# Iron(3+)-hydroxamate-binding protein FhuD (fhuD) in Escherichia coli

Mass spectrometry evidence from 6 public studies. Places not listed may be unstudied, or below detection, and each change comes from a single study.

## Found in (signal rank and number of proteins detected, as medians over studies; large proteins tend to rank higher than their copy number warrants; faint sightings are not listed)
cultured cells; #1500 of 2500 (1 study)

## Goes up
fur ryhB double deletion vs wild type, aerobic growth [uropathogenic Escherichia coli CFT073 cells grown in MOPS glucose minimal medium]: 4.2-fold (n=3)
fur deletion vs wild type, aerobic growth [Escherichia coli K-12 MG1655 cells grown in MOPS glucose minimal medium]: 2.2-fold (n=3)
fur ryhB double deletion vs wild type, aerobic growth [Escherichia coli K-12 MG1655 cells grown in MOPS glucose minimal medium]: 2.7-fold (n=3)
90 min outgrowth vs stationary phase (0 min) [Escherichia coli K-12 cells growing in LB]: quantified only in 90 min (n=2)
hfq deletion vs wild type [Escherichia coli K-12 MG1655 cells grown in Gutnick minimal medium and nitrogen-starved for 24 h]: 1.3-fold (n=3)
tolC ybjP double deletion vs wild type, exponential phase [Escherichia coli BW25113 cells grown in Mueller Hinton broth, exponential phase]: 2.3-fold (n=3)
tolC ybjP double deletion vs wild type, stationary phase [Escherichia coli BW25113 cells grown in Mueller Hinton broth, stationary phase]: 2.7-fold (n=3)

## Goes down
Resc4 expression vs natural metC expression [soluble fraction of E. coli delta metC cells grown in minimal medium to stationary phase]: 2.6-fold (n=3)